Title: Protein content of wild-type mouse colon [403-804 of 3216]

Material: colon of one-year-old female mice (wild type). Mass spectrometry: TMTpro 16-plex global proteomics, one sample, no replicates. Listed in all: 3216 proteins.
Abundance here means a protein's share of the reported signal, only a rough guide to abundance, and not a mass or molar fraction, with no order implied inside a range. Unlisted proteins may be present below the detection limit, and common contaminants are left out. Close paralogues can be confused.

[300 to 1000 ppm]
  Apeh
  Capzb
  Esd
  G6pdx
  Gale
  Gp2
  Itln1
  Mmut
  Myo1d
  Pfkl
  Plin3
  Psmc4
  Rpl26
  Rps2
  Snx6

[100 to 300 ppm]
  Aars1
  Abce1
  Acaca
  Acad8
  Acad9
  Acot9
  Acsm3
  Actr1a
  Adrm1
  Adss2
  Afdn
  Afg3l2
  Agrn
  Ahsa1
  Ak2
  Akap12
  Akr1b7
  Akr1c13
  Alad
  Apob
  Apoe
  Arcn1
  Arhgap1
  Arpc3
  Arpc4
  Arpc5
  As3mt
  Asah1
  Asns
  Asph
  Atad3a
  Atl3
  Atp2b4
  Bag3
  Banf1
  Bcam
  Bcap31
  Blmh
  Bpgm
  Bsg
  Btf3
  Bzw1
  C1qbp
  Cab39
  Cacna2d1
  Calu
  Camk2d
  Cap2
  Capn1
  Capns1
  Caprin1
  Capza1
  Capza2
  Cbr3
  Cbx1
  Cd2ap
  Cdc37
  Cdc42
  Cdh1
  Cdh13
  Cdh5
  Cdhr2
  Cdv3
  Celf2
  Cenpv
  Cgn
  Chdh
  Cisd1
  Cisd3
  Ckap4
  Ckap5
  Clip1
  Cmas
  Cnbp
  Cnn2
  Cnn3
  Comt
  Cops4
  Coro1b
  Cox6a1
  Cpox
  Cpt1a
  Creld2
  Crip1
  Crk
  Csde1
  Cse1l
  Csnk2a1
  Ctbp1
  Ctnnd1
  Ctsa
  Cttn
  Cuzd1
  Cyb5r3
  Cyp2c55
  Dbnl
  Dcps
  Ddx17
  Defa21
  Dhx15
  Dhx9
  Dnaja1
  Dnaja2
  Dnajc3
  Dnm2
  Dnpep
  Dpysl3
  Dync1i2
  Ecpas
  Eftud2
  Eif1ax
  Eif2s1
  Eif2s2
  Eif2s3x
  Eif3c
  Eif3g
  Eif3i
  Eif3l
  Eif5
  Eif6
  Elavl1
  Elob
  Emilin1
  Enpep
  Epb41
  Eps15l1
  Erlin2
  Erp29
  Erp44
  Etf1
  Ethe1
  F13a1
  Fabp2
  Fabp5
  Fam3d
  Fbln1
  Fbp2
  Fdps
  Fkbp3
  Flot1
  Flot2
  Ganab
  Gars1
  Gart
  Ggh
  Glg1
  Glo1
  Glod4
  Glrx3
  Gmps
  Gna13
  Gpd1l
  Grpel1
  Gsr
  H1-0
  H2bc26
  Hars1
  Hexb
  Hint1
  Hnrnpa0
  Hnrnpa1
  Hnrnph1
  Hsd11b2
  Hsd17b13
  Iars2
  Idh3g
  Idi1
  Ilf2
  Ipo5
  Itga5
  Itga6
  Itih1
  Jup
  Kank2
  Kars1
  Kctd12
  Khdrbs1
  Khsrp
  Klc1
  Kpna3
  Krt20
  Lars1
  Leg1
  Lgals4
  Lman1
  Lmod1
  Lonp1
  Macroh2a1
  Manf
  Mat2a
  Mcu
  Megf6
  Mlec
  Mpi
  Mrpl12
  Muc13
  Myo18a
  Myo1b
  Nampt
  Nap1l4
  Naxd
  Naxe
  Ndufa5
  Ndufa7
  Ndufab1
  Ndufb10
  Ndufs2
  Niban1
  Nid2
  Nme2
  Nomo1
  Nono
  Npc2
  Nqo1
  Nsfl1c
  Nt5c3a
  Nucb1
  Nudc
  Numa1
  Ola1
  Ig alpha chain C region (P01878)
  Pafah1b1
  Paics
  Pak2
  Papss2
  Pbdc1
  Pcbp2
  Pck2
  Pdxk
  Pgm3
  Pgp
  Phgdh
  Plcb3
  Plin1
  Plpbp
  Pnp
  Ppa2
  Ppid
  Ppif
  Ppl
  Ppp1r12c
  Ppp1r14a
  Ppp1r7
  Ppp5c
  Prdx3
  Prkar1a
  Prkar2a
  Prkcsh
  Prmt1
  Prpf8
  Prps2
  Prrc1
  Psma2
  Psma5
  Psmb1
  Psmc1
  Psmc5
  Psmc6
  Psmd12
  Psmd13
  Psmd3
  Psmd6
  Pspc1
  Ptma
  Ptms
  Ptpa
  Purb
  Qars1
  Rab10
  Rab11b
  Rab14
  Rab1b
  Rab2a
  Rab5a
  Rab6a
  Rad23b
  Raly
  Ran
  Ranbp1
  Ranbp2
  Rangap1
  Rbbp4
  Rbm3
  Rbmx
  Rhoa
  Rnpep
  Rock2
  Rpl10
  Rpl10a
  Rpl11
  Rpl13
  Rpl18a
  Rpl21
  Rpl23a
  Rpl24
  Rpl29
  Rpl30
  Rpl31
  Rpl4
  Rpl5
  Rpl7
  Rpl8
  Rpl9
  Rplp1
  Rps10
  Rps12
  Rps17
  Rps20
  Rps21
  Rps23
  Rps8
  Rras
  RTRAF
  Ruvbl1
  Ruvbl2
  S100a10
  Sacm1l
  Safb2
  Samm50
  Sar1b
  Sars2
  Scfd1
  Sec23a
  Sec61a1
  Septin2
  Set
  Sf3a1
  Sf3b1
  Sf3b3
  Skp1
  Slc12a2
  Slc25a1
  Slc25a20
  Smap
  Smarcc2
  Smc1a
  Smc3
  Snrnp70
  Snrpb
  Snx2
  Snx3
  Spr
  Ssr1
  Ssr3
  Ssr4
  Strap
  Sult1b1
  Syne1
  Tars1
  Thop1
  Timm44
  Tjp1
  Tjp2
  Tm9sf2
  Tmed10
  Tmod1
  Tmpo
  Tnc
  Tnpo1
  Top2b
  Tpd52l2
  Tpp2
  Tpr
  Trap1
  Trim28
  Tspan8
  Ttc38
  Tubb1
  Twf1
  Txndc17
  U2af2
  Uba2
  Ubap2l
  Ube2l3
  Ube2n
  Ube2v1
  Ubr4
  Ufm1
  Uso1
  Usp14
  Usp9x
  Vapb
  Vasp
  Vat1
  Vps26a
  Xpo1
  Ybx1